Phaeodactylum tricornutum tufA (Elongation factor Tu, chloroplastic)

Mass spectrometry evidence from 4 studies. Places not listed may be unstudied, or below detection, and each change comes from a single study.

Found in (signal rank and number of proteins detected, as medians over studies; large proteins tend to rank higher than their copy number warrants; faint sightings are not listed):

- cultured cells (Phaeodactylum tricornutum with Rhodophyticola sp.); #5 of 4600 (1 study)
- cultured cells (Phaeodactylum tricornutum with Marinobacter sp.); #5 of 4300 (1 study)
- cultured cells; #26 of 3100 (4 studies, 5 to 57)

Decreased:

- Phaeodactylum tricornutum cells acclimated to medium light (200 umol photons m-2 s-1); CpFTSY knockout vs wild type, both acclimated to medium light: 1.5-fold (n=5)